Title: A630001G21Rik (RIKEN cDNA A630001G21 gene), Mus musculus [Q3UTB2]

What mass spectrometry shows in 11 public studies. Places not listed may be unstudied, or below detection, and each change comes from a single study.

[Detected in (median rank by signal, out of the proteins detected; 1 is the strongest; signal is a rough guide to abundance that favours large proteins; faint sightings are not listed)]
  IMG microglial cells: rank 3500 of 8300 (1 study)
  AML cells: rank 3700 of 5600 (1 study)
  ML-1 cells: rank 4500 of 7000 (1 study)
  B cells: rank 4900 of 7500 (1 study)
  CD8+ T cells: rank 5400 of 7900 (1 study)

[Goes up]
  splenic CD23+ B cells from mice, purified and stimulated in vitro; TLR9 ligand added vs none, in wild-type B cells stimulated with anti-IgM and anti-CD40: 1.4-fold (n=4)
  splenic CD23+ B cells from mice, purified and stimulated in vitro; TLR9 ligand added vs none, in Rock1 knockout B cells stimulated with anti-IgM and anti-CD40: 1.4-fold (n=4)
  CD8+ T cells from wild-type mice; CD3/CD28 stimulation for 48 h vs not stimulated, Foxk1 knockout: 1.7-fold (n=4)
  immortalized adult-derived mouse microglial (IMG) cells; LPS (24 h) vs untreated, in wild type cells: 1.6-fold (n=3)
  immortalized adult-derived mouse microglial (IMG) cells; LPS (24 h) vs untreated, in Kdm5b knockout cells: 1.5-fold (n=3)
  cultured primary mouse mast cells; IgE and IL-33 vs untreated: 1.6-fold (n=4)
  RAW264.7-Dox-Cas9 mouse macrophage cells with Cas9 induced by doxycycline; LPS vs untreated, in ROSA control knockout cells: 1.5-fold (n=3)

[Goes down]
  bone marrow-derived macrophages differentiated in vitro with M-CSF from C57BL/6J mice; LPS plus dexamethasone vs LPS alone (24 h): 1.8-fold (n=4)
  mouse embryonic stem cells (E14TG2a) differentiated towards epiblast-like cells; 48 h of epiblast-like cell induction vs untreated: 1.9-fold (n=4)

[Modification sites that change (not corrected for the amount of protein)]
  S115 phosphorylation (Q3UTB2): mouse Ba/F3 cells expressing FLT3-ITD with the insertion in the juxtamembrane domain; quizartinib (24 h) vs untreated: 2.4-fold lower (n=4)